# DNA mismatch repair protein MSH2, putative (PF3D7_1427500) in Plasmodium falciparum

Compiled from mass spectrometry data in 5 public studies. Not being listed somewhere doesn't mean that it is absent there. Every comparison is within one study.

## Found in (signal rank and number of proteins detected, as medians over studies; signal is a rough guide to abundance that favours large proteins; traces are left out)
* asexual blood stage (Plasmodium falciparum with Homo sapiens)  rank 1200 of 5900 (1 study)
* cultured cells  rank 1500 of 3800 (2 studies, 1000 to 2000)
* gametocytes  rank 2000 of 4300 (1 study)
* stage V gametocytes  rank 1600 of 2300 (1 study)
* cultured cells (Plasmodium falciparum with Homo sapiens)  rank 1800 of 2500 (1 study)

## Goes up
* Plasmodium falciparum gametocytes in cultured human red blood cells; GD1 knockout vs wild type, day 3: 1.9× (n=5)
* Plasmodium falciparum gametocytes in cultured human red blood cells; GD1 knockout vs wild type, day 5: 2.2× (n=5)